**Bleomycin hydrolase (blmh) in Danio rerio**

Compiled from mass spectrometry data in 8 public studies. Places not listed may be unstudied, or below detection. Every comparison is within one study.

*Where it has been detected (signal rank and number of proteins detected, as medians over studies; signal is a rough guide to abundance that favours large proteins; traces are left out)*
* larval trunk [rank 230 of 5700 (1 study)]
* sperm [rank 930 of 4700 (1 study)]
* endothelial cells [rank 920 of 2000 (1 study)]
* PAC2 cells [rank 1700 of 6400 (1 study)]
* larva [rank 1900 of 6000 (1 study)]
* eye [rank 1400 of 2700 (1 study)]
* ventricle [rank 2100 of 5000 (1 study)]
* atrium [rank 2200 of 5300 (1 study)]

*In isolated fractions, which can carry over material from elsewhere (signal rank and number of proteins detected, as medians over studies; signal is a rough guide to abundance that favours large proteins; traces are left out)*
* lens, nucleus [rank 440 of 1500 (1 study)]